# Bacillus subtilis BSU_18596 (Biofilm-forming protein)

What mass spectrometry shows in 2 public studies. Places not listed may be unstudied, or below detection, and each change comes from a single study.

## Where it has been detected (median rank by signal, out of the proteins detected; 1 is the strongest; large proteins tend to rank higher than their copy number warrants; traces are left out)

- spores and germinating cells [rank 380 of 1500 (1 study)]
- spores [rank 800 of 1300 (1 study)]

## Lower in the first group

- moderate high-pressure superdormant spores vs initial dormant spores, in spores of Bacillus subtilis strain PS533: 2.1-fold (n=4)